== Proteins in trophallactic fluid of mature Camponotus floridanus carpenter ant colonies ==

Carpenter ant workers pass fluid from their crop mouth to mouth (trophallaxis), sharing food and proteins the ants make themselves across the colony. The fluid was collected by gently squeezing the abdomens of anaesthetized workers so that they regurgitated their crop contents. Each sample pooled workers from one mature colony collected in the field.

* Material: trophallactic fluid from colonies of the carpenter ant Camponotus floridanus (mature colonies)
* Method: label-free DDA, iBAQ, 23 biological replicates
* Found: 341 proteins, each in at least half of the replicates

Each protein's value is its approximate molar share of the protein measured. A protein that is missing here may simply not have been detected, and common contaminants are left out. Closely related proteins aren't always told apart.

* protein CREG1 (XP_011252500.2); 320000 ppm
* uncharacterized protein LOC105257597 (XP_025269163.1); 130000 ppm
* Uncharacterized protein (EAG_05928); 100000 ppm
* regucalcin isoform X2 (XP_011257802.2); 86000 ppm
* Peptidase A1 domain-containing protein (EAG_08757); 53000 ppm
* maltase 2-like (E2B003); 52000 ppm
* glucose dehydrogenase (EAG_13495); 48000 ppm
* uncharacterized protein LOC105253145 (XP_011259281.2); 36000 ppm
* lysosomal aspartic protease isoform X2 (XP_025264611.1); 29000 ppm
* lysosomal aspartic protease (EAG_08758); 18000 ppm
* uncharacterized protein LOC105255829 (XP_025262760.1); 16000 ppm
* venom serine carboxypeptidase (EAG_12710); 12000 ppm
* maltase 1-like (XP_025263076.1); 9600 ppm
* lysosomal aspartic protease isoform X1 (XP_025264610.1); 9500 ppm
* alpha-amylase 1 isoform X2 (XP_025263304.1); 8100 ppm
* maltase 1-like (XP_025263077.1); 5600 ppm
* ribonuclease Oy (EAG_06245); 5400 ppm
* Maltase 1 (EAG_01963); 5300 ppm
* venom carboxylesterase-6 (EAG_07773); 4500 ppm
* serine protease inhibitor 3/4 isoform X12 (XP_025269812.1); 4300 ppm
* uncharacterized protein LOC105256493 (XP_025262246.1); 3900 ppm
* lysosomal aspartic protease isoform X3 (XP_025264613.1); 2500 ppm
* apolipophorins (EAG_00653); 2100 ppm
* plancitoxin-1 (EAG_14030); 1800 ppm
* NPC intracellular cholesterol transporter 2 (EAG_15583); 1500 ppm, found in 21 of 23
* Arylphorin subunit alpha (EAG_11874); 1100 ppm
* uncharacterized protein LOC105252707 (XP_025269479.1); 1100 ppm
* Uncharacterized protein (EAG_12304); 1100 ppm
* PA2c domain-containing protein (EAG_09601); 1000 ppm
* myogenesis-regulating glycosidase-like isoform X2 (XP_025269485.1); 1000 ppm
* Uncharacterized protein (EAG_01183); 990 ppm
* actin-5, muscle-specific (XP_011267533.1); 960 ppm
* venom acid phosphatase Acph-1 (XP_011267011.2); 880 ppm
* chymotrypsin-2 (EAG_05387); 870 ppm, found in 22 of 23
* elongation factor 1-alpha (EAG_13423); 850 ppm
* histone H4 (EAG_09814); 800 ppm
* V-type proton ATPase 16 kDa proteolipid subunit (EAG_15368); 770 ppm, found in 19 of 23
* ubiquitin-60S ribosomal protein L40 (EAG_06521); 700 ppm
* Chitinase-3-like protein 1 (EAG_07060); 630 ppm
* Carboxylic ester hydrolase (EAG_07771); 620 ppm
* nucleoplasmin-like protein isoform X2 (E2AVV1); 590 ppm
* chitooligosaccharidolytic beta-N-acetylglucosaminidase (EAG_07587); 570 ppm, found in 22 of 23
* voltage-dependent anion-selective channel (E2ARX6); 570 ppm
* Tetraspanin (EAG_04362); 520 ppm, found in 21 of 23
* uncharacterized protein LOC109610529 (XP_019885340.1); 470 ppm
* Uncharacterized protein (EAG_16430); 470 ppm
* 5-hydroxyisourate hydrolase isoform X2 (E2AIC5); 400 ppm, found in 20 of 23
* Peptidase A1 domain-containing protein (EAG_09731); 390 ppm
* carboxypeptidase D isoform X2 (E2A2U4); 380 ppm, found in 20 of 23
* superoxide dismutase (EAG_07480); 380 ppm, found in 20 of 23
* Protein CREG1 (EAG_05018); 380 ppm, found in 22 of 23
* venom serine carboxypeptidase-like (XP_011266004.2); 370 ppm, found in 22 of 23
* Hexamerin (EAG_02268); 330 ppm
* Phospholipase B1, membrane-associated (EAG_02880); 330 ppm
* alpha-amylase (XP_019884420.2); 310 ppm
* glucosylceramidase isoform X2 (E1ZYU8); 300 ppm
* mediator of RNA polymerase II transcription subunit 12 (XP_025264718.1); 290 ppm
* probable salivary secreted peptide (EAG_09984); 270 ppm, found in 20 of 23
* Aminopeptidase N (EAG_10592); 250 ppm
* venom carboxylesterase-6 (XP_011259279.2); 240 ppm, found in 22 of 23
* tropomyosin-1 (EAG_00808); 230 ppm
* Glutathione S-transferase (EAG_01201); 220 ppm
* guanine deaminase (XP_025269126.1); 210 ppm, found in 18 of 23
* zinc carboxypeptidase (EAG_14623); 200 ppm, found in 20 of 23
* carbonic anhydrase 2 (EAG_02852); 190 ppm, found in 19 of 23
* ADP,ATP carrier protein 2 (EAG_16360); 190 ppm
* arginine kinase isoform X2 (XP_025262735.1); 190 ppm
* Peptidase_M28 domain-containing protein (EAG_10908); 170 ppm
* beta-hexosaminidase subunit beta (EAG_09586); 160 ppm, found in 20 of 23
* uricase (EAG_03488); 160 ppm, found in 20 of 23
* protein disulfide-isomerase A3 (EAG_08823); 160 ppm, found in 21 of 23
* arylsulfatase B isoform X2 (EAG_15528); 160 ppm
* trehalase (EAG_13710); 160 ppm, found in 21 of 23
* Discoidin domain-containing receptor 2 (EAG_15944); 160 ppm, found in 22 of 23
* leucine-rich repeat-containing G-protein coupled receptor 5-like (XP_011257736.2); 150 ppm, found in 21 of 23
* histone H2B (E2AUU4); 150 ppm, found in 21 of 23
* Uncharacterized protein (EAG_09928); 150 ppm, found in 21 of 23
* histone H2A (E2AUU5); 150 ppm, found in 21 of 23
* pheromone-binding protein Gp-9-like (XP_025262495.1); 150 ppm, found in 22 of 23
* GATA zinc finger domain-containing protein 16 (XP_011265256.3); 140 ppm, found in 22 of 23
* histone H3 (EAG_09813); 140 ppm, found in 20 of 23
* salivary glue protein Sgs-3-like (XP_011253905.2); 130 ppm, found in 16 of 23
* Protein CREG1 (EAG_05019); 130 ppm
* digestive cysteine proteinase 1 (EAG_13195); 130 ppm
* myosin heavy chain, muscle isoform X15 (XP_025262946.1); 120 ppm
* Prostaglandin reductase 1 (EAG_03035); 120 ppm, found in 19 of 23
* Peptidase_M14 domain-containing protein (EAG_12714); 110 ppm, found in 21 of 23
* Glucosamine--fructose-6-phosphate aminotransferase [isomerizing] 2 (EAG_12078); 110 ppm
* calmodulin (EAG_15893); 110 ppm, found in 18 of 23
* transferrin (XP_011264740.1); 110 ppm
* Transaldolase (EAG_02708); 100 ppm, found in 19 of 23
* calcium-transporting ATPase sarcoplasmic/endoplasmic reticulum type isoform X3 (XP_011261310.1); 98 ppm
* MD-2-related lipid-recognition protein (EAG_12283); 97 ppm, found in 17 of 23
* V-type proton ATPase 116 kDa subunit a (E2ALT3); 94 ppm, found in 22 of 23
* aquaporin AQPcic isoform X2 (EAG_06155); 92 ppm, found in 17 of 23
* chitinase-like protein Idgf4 isoform X2 (E2AJT8); 88 ppm
* actin-5C (EAG_04690); 88 ppm
* beta-galactosidase (XP_011268594.2); 87 ppm, found in 21 of 23
* tubulin alpha-1 chain (EAG_05971); 87 ppm, found in 19 of 23
* protein disulfide-isomerase (EAG_02306); 86 ppm, found in 16 of 23
* allantoinase (EAG_14558); 84 ppm, found in 18 of 23
* alpha-N-acetylgalactosaminidase isoform X3 (E2A7Y1); 83 ppm, found in 20 of 23
* microsomal glutathione S-transferase 1 (EAG_10291); 83 ppm, found in 15 of 23
* 40S ribosomal protein S9 (EA); 82 ppm
* heat shock 70 kDa protein cognate 4 (EAG_08137); 82 ppm, found in 22 of 23
* phosphate carrier protein, mitochondrial (EAG_07836); 81 ppm
* protein FAM151B (EAG_12328); 80 ppm, found in 21 of 23
* leukocyte elastase inhibitor A isoform X2 (E2AA04); 76 ppm, found in 22 of 23
* alpha-tectorin (XP_025267906.1); 74 ppm, found in 17 of 23
* 60S ribosomal protein L18 (EAG_03485); 74 ppm, found in 17 of 23
* paramyosin, long form (EAG_00727); 72 ppm
* protein transport protein Sec61 subunit alpha (EAG_00891); 72 ppm, found in 21 of 23
* calreticulin (EAG_13074); 71 ppm, found in 19 of 23
* V-type proton ATPase subunit d (EAG_07201); 68 ppm, found in 14 of 23
* tubulin beta-1 chain (EAG_08224); 64 ppm, found in 21 of 23
* Plasminogen activator inhibitor 1 (EAG_06984); 64 ppm, found in 19 of 23
* cathepsin L1 (EAG_01862); 64 ppm, found in 18 of 23
* Cuticlin-1 (EAG_10698); 63 ppm, found in 22 of 23
* Gamma-interferon-inducible lysosomal thiol reductase (EAG_15912); 62 ppm, found in 21 of 23
* phospholipase A1-like isoform X2 (XP_025262905.1); 58 ppm, found in 20 of 23
* annexin B9-like isoform X1 (XP_019884712.1); 58 ppm, found in 20 of 23
* glyceraldehyde-3-phosphate dehydrogenase 1 (EAG_14416); 56 ppm, found in 21 of 23
* myrosinase 1 (EAG_08018); 56 ppm, found in 22 of 23
* 40S ribosomal protein SA (EAG_02726); 56 ppm, found in 18 of 23
* 60S ribosomal protein L34 (EAG_06112); 54 ppm, found in 19 of 23
* Carboxylic ester hydrolase (EAG_11627); 54 ppm, found in 12 of 23
* Uncharacterized protein (EAG_13867); 53 ppm, found in 18 of 23
* V-type proton ATPase subunit B (EAG_05177); 51 ppm, found in 21 of 23
* alpha-glucosidase (XP_011261898.2); 49 ppm, found in 18 of 23
* V-type proton ATPase catalytic subunit A (EAG_16297); 49 ppm, found in 20 of 23
* alpha-amylase A-like (XP_025263365.1); 47 ppm, found in 17 of 23
* protein G12 (EAG_09917); 44 ppm, found in 18 of 23
* peritrophin-1 (EAG_06072); 44 ppm, found in 13 of 23
* serine protease 52 (XP_025265121.1); 43 ppm, found in 18 of 23
* phospholipid scramblase 4 (EAG_05850); 42 ppm, found in 16 of 23
* Odorant-binding protein Gp-9 (EAG_03191); 42 ppm, found in 20 of 23
* 40S ribosomal protein S26 (EAG_09592); 42 ppm, found in 16 of 23
* phenoloxidase-activating factor 2 isoform X2 (E2A1S2); 42 ppm, found in 21 of 23
* translocon-associated protein subunit delta (EAG_08168); 41 ppm, found in 12 of 23
* V-type proton ATPase subunit E (EAG_07792); 40 ppm, found in 16 of 23
* protein l(2)37Cc (EAG_11462); 39 ppm, found in 18 of 23
* elongation of very long chain fatty acids protein 6 (E2A0C7); 38 ppm, found in 16 of 23
* cystinosin homolog isoform X2 (EAG_07232); 38 ppm, found in 14 of 23
* peroxiredoxin-6-like (XP_025268048.1); 37 ppm, found in 17 of 23
* SGL domain-containing protein (EAG_00890); 36 ppm, found in 16 of 23
* 60S ribosomal protein L11 (EAG_13673); 36 ppm, found in 17 of 23
* N-acetyltransferase domain-containing protein (EAG_07239); 36 ppm, found in 18 of 23
* aldose reductase-like (EAG_01039); 36 ppm, found in 21 of 23
* profilin (EAG_01823); 34 ppm, found in 15 of 23
* TPR_REGION domain-containing protein (EAG_13367); 34 ppm, found in 21 of 23
* ADP,ATP carrier protein (EAG_11559); 34 ppm, found in 22 of 23
* Protein G12 (EAG_09904); 34 ppm, found in 17 of 23
* serine protease 53 (EAG_08393); 32 ppm, found in 18 of 23
* 40S ribosomal protein S15Aa (EAG_09549); 32 ppm, found in 16 of 23
* probable pterin-4-alpha-carbinolamine dehydratase (EAG_15886); 31 ppm, found in 16 of 23
* dolichyl-diphosphooligosaccharide--protein glycosyltransferase subunit 1 (E2A8B3); 31 ppm, found in 17 of 23
* non-specific lipid-transfer protein (EAG_01135); 31 ppm, found in 15 of 23
* serpin B6 isoform X2 (XP_025269797.1); 31 ppm, found in 21 of 23
* venom acid phosphatase Acph-1-like isoform X2 (XP_025262794.1); 30 ppm, found in 13 of 23
* catalase (EAG_13772); 30 ppm, found in 18 of 23
* ATP synthase subunit beta (EAG_02827); 30 ppm, found in 22 of 23
* lysosomal alpha-mannosidase isoform X2 (EAG_15547); 30 ppm, found in 22 of 23
* glucose dehydrogenase (EAG_13496); 30 ppm, found in 16 of 23
* tuberin (EAG_14956); 29 ppm, found in 21 of 23
* peroxiredoxin 1 (EAG_10893); 28 ppm, found in 14 of 23
* MFS domain-containing protein (EAG_04464); 28 ppm, found in 14 of 23
* ras-related protein Rab-1A (EAG_12529); 28 ppm, found in 18 of 23
* peritrophin-48 (XP_011255562.2); 27 ppm, found in 22 of 23
* rhoGEF domain-containing protein gxcI (EAG_09916); 27 ppm, found in 16 of 23
* protein Skeletor, isoforms B/C isoform X2 (E2AKF6); 26 ppm, found in 21 of 23
* Protein quiver (EAG_14318); 25 ppm, found in 12 of 23
* prosaposin (EAG_12476); 25 ppm, found in 22 of 23
* transmembrane protein 256 homolog (EAG_16251); 25 ppm, found in 15 of 23
* fatty acid-binding protein, muscle isoform X2 (EAG_03992); 25 ppm, found in 14 of 23
* cofilin/actin-depolymerizing factor homolog (EAG_06909); 24 ppm, found in 18 of 23
* calexcitin-2 (EAG_13139); 24 ppm, found in 15 of 23
* endoplasmin (EAG_01853); 24 ppm, found in 22 of 23
* heat shock protein 83 (EAG_13967); 24 ppm, found in 18 of 23
* 60S ribosomal protein L10 (EAG_15623); 24 ppm, found in 21 of 23
* 60S ribosomal protein L15 (EAG_16063); 23 ppm, found in 19 of 23
* proton-coupled amino acid transporter-like protein pathetic (EAG_14243); 22 ppm, found in 14 of 23
* choline transporter-like protein 1 isoform X2 (E2AT03); 21 ppm, found in 18 of 23
* trypsin-4 (EAG_08391); 21 ppm, found in 12 of 23
* leucine-rich repeat-containing G-protein coupled receptor 5-like (EAG_16193); 21 ppm, found in 18 of 23
* very-long-chain enoyl-CoA reductase (EAG_06335); 20 ppm, found in 14 of 23
* 40S ribosomal protein S3 (EAG_15516); 20 ppm, found in 17 of 23
* Apolipoprotein D (EAG_14390); 20 ppm, found in 21 of 23
* facilitated trehalose transporter Tret1 isoform X2 (E1ZV36); 20 ppm, found in 15 of 23
* NADP-dependent malic enzyme isoform X2 (EAG_04942); 19 ppm, found in 16 of 23
* cytochrome P450 4C1-like (XP_025265926.1); 19 ppm, found in 15 of 23
* aquaporin AQPAn.G isoform X2 (EAG_00916); 19 ppm, found in 14 of 23
* beta-1,3-glucan-binding protein (E2AVH4); 19 ppm, found in 14 of 23
* malate dehydrogenase, mitochondrial (EAG_10365); 19 ppm, found in 18 of 23
* annexin B9 (EAG_15889); 19 ppm, found in 21 of 23
* annexin B9 isoform X2 (E1ZWM5); 18 ppm, found in 13 of 23
* twitchin isoform X37 (XP_025269201.1); 18 ppm
* synaptobrevin-1 (E2AUK6); 18 ppm, found in 16 of 23
* serine protease inhibitor 88Ea (EAG_01413); 18 ppm, found in 19 of 23
* Gal_mutarotas_2 domain-containing protein (EAG_11174); 18 ppm, found in 20 of 23
* 14_3_3 domain-containing protein (EAG_13996); 18 ppm, found in 18 of 23
* UPF0047 protein yjbQ (EAG_11576); 17 ppm, found in 14 of 23
* sorbitol dehydrogenase isoform X1 (E2A460); 17 ppm, found in 16 of 23
* Vitellogenin (EAG_11463); 17 ppm, found in 20 of 23
* inositol-polyphosphate 5-phosphatase (EAG_12852); 17 ppm, found in 12 of 23
* Protein yellow (EAG_07824); 17 ppm, found in 18 of 23
* fructose-bisphosphate aldolase isoform X2 (EAG_01464); 16 ppm, found in 15 of 23
* phenoloxidase 1 (EAG_04466); 16 ppm, found in 21 of 23
* Guanine deaminase (EAG_03375); 16 ppm, found in 19 of 23
* Folate gamma-glutamyl hydrolase (EAG_02507); 16 ppm, found in 17 of 23
* 60S ribosomal protein L4 (EAG_01035); 15 ppm, found in 16 of 23
* Pyruvate kinase (EAG_11009); 15 ppm, found in 22 of 23
* signal peptidase complex catalytic subunit SEC11A isoform X2 (EAG_04271); 15 ppm, found in 12 of 23
* Importin subunit alpha-7 (EAG_15681); 15 ppm, found in 13 of 23
* Vitellogenin-5 (EAG_04079); 15 ppm, found in 20 of 23
* 40S ribosomal protein S17 (EAG_15352); 14 ppm, found in 12 of 23
* ADP-ribosylation factor 1 (E2AW29); 14 ppm, found in 13 of 23
* rap1 GTPase-activating protein 1 isoform X2 (EAG_04278); 14 ppm, found in 20 of 23
* 1,4-alpha-glucan-branching enzyme (EAG_10419); 14 ppm, found in 19 of 23
* multidrug resistance-associated protein 1 isoform X3 (XP_011264385.1); 14 ppm, found in 19 of 23
* WEB family protein At4g27595, chloroplastic (EAG_01782); 14 ppm, found in 18 of 23
* Tr-type G domain-containing protein (EAG_16395); 14 ppm, found in 16 of 23
* MFS domain-containing protein (EAG_15098); 14 ppm, found in 14 of 23
* Protein takeout (EAG_06225); 14 ppm, found in 16 of 23
* Uncharacterized protein (EAG_12099); 14 ppm, found in 12 of 23
* Guanine deaminase (EAG_04593); 13 ppm, found in 15 of 23
* serpin B6 isoform X4 (XP_025269799.1); 13 ppm, found in 14 of 23
* eukaryotic translation initiation factor 3 subunit B (EAG_06656); 13 ppm, found in 18 of 23
* Aldedh domain-containing protein (EAG_09433); 13 ppm, found in 15 of 23
* myosin-IA (EAG_08849); 13 ppm, found in 21 of 23
* peroxisomal multifunctional enzyme type 2 (E2A3N8); 12 ppm, found in 15 of 23
* cytochrome c1, heme protein, mitochondrial (EAG_16287); 12 ppm, found in 14 of 23
* prohibitin-2 isoform X2 (EAG_07034); 12 ppm, found in 13 of 23
* glucose dehydrogenase (XP_025262778.1); 12 ppm, found in 15 of 23
* Glutathione peroxidase (EAG_10089); 12 ppm, found in 12 of 23
* V-type proton ATPase subunit D (EAG_03151); 12 ppm, found in 12 of 23
* transmembrane emp24 domain-containing protein bai isoform X2 (EAG_01669); 12 ppm, found in 13 of 23
* 60S ribosomal protein L32 (EAG_13394); 12 ppm, found in 18 of 23
* Sodium/potassium-transporting ATPase subunit alpha (EAG_15581); 12 ppm, found in 20 of 23
* Lambda-crystallin-like protein (EAG_10812); 12 ppm, found in 13 of 23
* Probable chitinase 1 (EAG_01712); 12 ppm, found in 21 of 23
* Chitin-binding type-2 domain-containing protein (EAG_00698); 12 ppm, found in 16 of 23
* ATP synthase subunit alpha, mitochondrial (EAG_05896); 11 ppm, found in 18 of 23
* glucosylceramidase-like (XP_025271025.1); 11 ppm, found in 16 of 23
* single-stranded DNA-binding protein, mitochondrial isoform X2 (E2A4E2); 11 ppm, found in 12 of 23
* alpha-tocopherol transfer protein-like (EAG_13045); 11 ppm, found in 14 of 23
* 40S ribosomal protein S8 (EAG_15601); 11 ppm, found in 13 of 23
* 15-hydroxyprostaglandin dehydrogenase (EAG_11183); 11 ppm, found in 13 of 23
* myosin-IB isoform X2 (XP_025265223.1); 10 ppm, found in 18 of 23
* guanine nucleotide-binding protein G(I)/G(S)/G(T) subunit beta-1 (EAG_07162); 10 ppm, found in 16 of 23
* nascent polypeptide-associated complex subunit alpha isoform X3 (E1ZW25); 10 ppm, found in 12 of 23
* serine/threonine-protein kinase Tao (E2ANA7); 10 ppm, found in 15 of 23
* V-type proton ATPase subunit C (E1ZUV1); 10 ppm, found in 19 of 23
* 40S ribosomal protein S16 (EAG_08274); 9.9 ppm, found in 14 of 23
* glutathione S-transferase 1-1 (EAG); 9.9 ppm, found in 13 of 23
* soma ferritin (EAG_01521); 9.9 ppm, found in 13 of 23
* transketolase-like protein 2 isoform X2 (E1ZY72); 9.7 ppm, found in 15 of 23
* Ribosomal_L14e domain-containing protein (EAG_08124); 9.7 ppm, found in 13 of 23
* MFS domain-containing protein (EAG_13013); 9.6 ppm, found in 14 of 23
* maltase 1-like (XP_011258887.2); 9.5 ppm, found in 14 of 23
* 40S ribosomal protein S3a (EAG_14333); 9.3 ppm, found in 12 of 23
* probable citrate synthase 2, mitochondrial (EAG_06017); 9.3 ppm, found in 17 of 23
* vacuolar protein sorting-associated protein 13 isoform X2 (EAG_05142); 9 ppm, found in 17 of 23
* 40S ribosomal protein S4 isoform X2 (EAG_15314); 8.9 ppm, found in 13 of 23
* LRRCT domain-containing protein (EAG_06845); 8.9 ppm, found in 12 of 23
* alkyldihydroxyacetonephosphate synthase (EAG_14704); 8.8 ppm, found in 17 of 23
* protein Skeletor, isoforms B/C isoform X4 (XP_025265327.1); 8.7 ppm, found in 14 of 23
* MFS-type transporter SLC18B1 (EAG_04006); 8.7 ppm, found in 13 of 23
* glutathione transferase (EAG_01199); 8.5 ppm, found in 15 of 23
* Uncharacterized protein (EAG_12887); 8.5 ppm, found in 16 of 23
* serine protease inhibitor 3/4 isoform X3 (XP_025269798.1); 8.3 ppm, found in 14 of 23
* failed axon connections isoform X2 (E2ALY1); 8.3 ppm, found in 14 of 23
* 40S ribosomal protein S2 (EAG_01930); 8.2 ppm, found in 14 of 23
* sodium-independent sulfate anion transporter isoform X2 (XP_025270461.1); 8.1 ppm, found in 18 of 23
* enolase (EAG_02333); 8 ppm, found in 12 of 23
* solute carrier family 15 member 1 isoform X1 (E2AZT4); 7.9 ppm, found in 13 of 23
* isocitrate dehydrogenase (E2AVX9); 7.8 ppm, found in 16 of 23
* endoplasmic reticulum chaperone BiP isoform X2 (E2AY69); 7.7 ppm, found in 17 of 23
* laccase-1 (EAG_13294); 6.9 ppm, found in 13 of 23
* cytochrome b-c1 complex subunit Rieske, mitochondrial (EAG_12688); 6.7 ppm, found in 14 of 23
* E3 ubiquitin-protein ligase RNF13 (EAG_05890); 6.5 ppm, found in 13 of 23
* saccharopine dehydrogenase-like oxidoreductase (EAG_04506); 6.5 ppm, found in 14 of 23
* SoHo domain-containing protein (EAG_02344); 6.3 ppm, found in 22 of 23
* Putative cysteine proteinase CG12163 (EAG_10607); 6.2 ppm, found in 15 of 23
* Glutaryl-CoA dehydrogenase, mitochondrial (EAG_11511); 6 ppm, found in 17 of 23
* DNA ligase 1 (EAG_04523); 5.8 ppm, found in 13 of 23
* ras-related protein Rab-5C (E1ZYZ0); 5.8 ppm, found in 14 of 23
* Protein yellow (EAG_07826); 5.2 ppm, found in 13 of 23
* Prostatic acid phosphatase (EAG_12513); 5.2 ppm, found in 17 of 23
* slit homolog 2 protein (EAG_14697); 5.2 ppm, found in 13 of 23
* nucleoside diphosphate kinase (EAG_09024); 5.1 ppm, found in 12 of 23
* troponin T isoform X5 (XP_011265787.1); 5 ppm, found in 14 of 23
* alpha-L-fucosidase (EAG_16144); 5 ppm, found in 13 of 23
* acetyl-CoA acetyltransferase, cytosolic (EAG_07569); 4.9 ppm, found in 16 of 23
* Peptidase S1 domain-containing protein (EAG_09643); 4.9 ppm, found in 12 of 23
* renin receptor isoform X2 (E2ABZ0); 4.8 ppm, found in 12 of 23
* putative sodium-dependent multivitamin transporter isoform X1 (E2AIX1); 4.7 ppm, found in 12 of 23
* adipocyte plasma membrane-associated protein (EAG_13625); 4.7 ppm, found in 13 of 23
* battenin (E2A915); 4.6 ppm, found in 12 of 23
* multidrug resistance protein homolog 49 isoform X3 (XP_025265510.1); 4.6 ppm, found in 16 of 23
* Putative oxidoreductase yrbE (EAG_13079); 4.6 ppm, found in 15 of 23
* arylsulfatase B (E2A1F2); 4.5 ppm, found in 12 of 23
* laminin subunit alpha (EAG_15041); 4.4 ppm, found in 18 of 23
* V-type proton ATPase subunit H isoform X1 (EAG_05924); 4.3 ppm, found in 12 of 23
* tumor protein D54 isoform X1 (EAG_02994); 4.3 ppm, found in 12 of 23
* aminopeptidase N (E2ALT1); 4.2 ppm, found in 15 of 23
* von Willebrand factor D and EGF domain-containing protein-like (EAG_16353); 3.8 ppm, found in 20 of 23
* titin isoform X6 (XP_025269114.1); 3.8 ppm
* N-acetylmuramoyl-L-alanine amidase (EAG_11291); 3.7 ppm, found in 19 of 23
* moesin/ezrin/radixin homolog 1 isoform X2 (EAG_02885); 3.7 ppm, found in 12 of 23
* matrix metalloproteinase-14 isoform X6 (XP_025270001.1); 3.6 ppm, found in 15 of 23
* myosin heavy chain, non-muscle isoform X5 (XP_025266198.1); 3.6 ppm, found in 18 of 23
* ELFV_dehydrog domain-containing protein (EAG_02480); 3.5 ppm, found in 12 of 23
* UTP--glucose-1-phosphate uridylyltransferase isoform X2 (E1ZYZ4); 3.4 ppm, found in 14 of 23
* dolichyl-diphosphooligosaccharide--protein glycosyltransferase subunit 2 (XP_011269845.1); 3.3 ppm, found in 13 of 23
* basement membrane-specific heparan sulfate proteoglycan core protein isoform X4 (XP_019884788.1); 3.2 ppm, found in 18 of 23
* aminoacylase-1 (EAG_01848); 3.1 ppm, found in 14 of 23
* vitellogenin-1 (EAG_14638); 2.9 ppm, found in 19 of 23
* Membrane metallo-endopeptidase-like 1 (EAG_09698); 2.9 ppm, found in 12 of 23
* PHB domain-containing protein (EAG_07390); 2.8 ppm, found in 12 of 23
* nidogen-2 isoform X4 (E2B0R2); 2.6 ppm, found in 14 of 23
* putative aminopeptidase-2 (XP_025270286.1); 2.5 ppm, found in 18 of 23
* neurogenic locus notch homolog protein 1 (EAG_15663); 2.5 ppm, found in 13 of 23
* protein artichoke isoform X2 (E2A9P6); 2.5 ppm, found in 16 of 23
* C3 and PZP-like alpha-2-macroglobulin domain-containing protein 8 (EAG_06343); 2.1 ppm, found in 12 of 23
* glycogen phosphorylase (EAG_11724); 2 ppm, found in 13 of 23
* heat shock protein 60A-like (EAG_01819); 2 ppm, found in 12 of 23
* uncharacterized protein LOC105250349 (XP_025264147.1); 1.8 ppm, found in 20 of 23
* ornithine aminotransferase, mitochondrial (EAG_14914); 1.8 ppm, found in 12 of 23
* Fibrillin-2 (EAG_11999); 1.8 ppm, found in 18 of 23
* fatty acid synthase-like (XP_025270750.1); 1.8 ppm, found in 17 of 23
* Fibrillin-2 (EAG_10396); 1.5 ppm, found in 13 of 23
* Alpha-N-acetylglucosaminidase (EAG_11754); 1.5 ppm, found in 13 of 23
* ATP-citrate synthase (EAG_13462); 1.4 ppm, found in 12 of 23
* cytosolic non-specific dipeptidase isoform X1 (EAG_16143); 1.1 ppm, found in 13 of 23
* obscurin isoform X8 (E2AYP1); 0.94 ppm, found in 18 of 23
* CD109 antigen isoform X2 (E2ACP6); 0.74 ppm, found in 12 of 23
* filamin-A isoform X4 (E2A880); 0.67 ppm, found in 14 of 23
* Hemocytin (EAG_01600); 0.66 ppm, found in 13 of 23
* fatty acid synthase (EAG_10373); 0.57 ppm, found in 15 of 23
* putative glutamate synthase (E2A1Z0); 0.51 ppm, found in 12 of 23
* Titin (EAG_02918); 0.42 ppm, found in 16 of 23

The most abundant proteins include a CREG1 homologue, two uncharacterized proteins, regucalcin, carbohydrate-processing enzymes (maltases, alpha-amylase, glucose dehydrogenase) and several lysosomal aspartic proteases, in line with a fluid that serves both digestion and the exchange of endogenous proteins. Storage and lipid-transport proteins such as apolipophorins and arylphorin are also present at lower levels. Some intracellular proteins, such as histone H4, elongation factor 1-alpha and ribosomal proteins, appear at low abundance and probably come from shed cells.